Title: Leucyl-Tyrosine

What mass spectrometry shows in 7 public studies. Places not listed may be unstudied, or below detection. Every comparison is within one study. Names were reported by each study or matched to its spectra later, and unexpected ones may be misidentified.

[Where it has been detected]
  cultured cells (Eggerthella lenta) [1 study]
  cultured cells (Fusobacterium nucleatum) [1 study]
  jejunum lumen (Homo sapiens) [1 study]
  intestinal lumen (Homo sapiens) [1 study]
  stool (Homo sapiens) [1 study]
  feces (Homo sapiens) [1 study]
  cecal contents (Mus musculus) [1 study]
  cecal contents (Mus musculus with Eggerthella lenta) [1 study]
  large intestine contents (Mus musculus) [1 study]
  large intestine contents (Mus musculus with Eggerthella lenta) [1 study]
  small intestine contents (Mus musculus) [1 study]
  small intestine contents (Mus musculus with Eggerthella lenta) [1 study]
  feces (Mus musculus) [1 study]
  cultured cells (Veillonella parvula) [1 study]
  feces (microbial community with Homo sapiens) [1 study]

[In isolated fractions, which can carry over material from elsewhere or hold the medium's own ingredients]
  cultured cells, culture medium (Veillonella parvula) [1 study]

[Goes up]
  colorectal adenoma vs healthy controls, in human feces: 1.8x (n=30)

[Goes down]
  48 h vs 6 h of growth in Mega medium, in anaerobic liquid cultures of Fusobacterium nucleatum (cells and medium): 1.7x (n=3)
  high-cellulose purified diet with 1.9% inulin vs low-fiber purified diet, both with anti-PD-1, in feces of female C57BL/6J mice bearing subcutaneous tumors: 4.3x (n=6)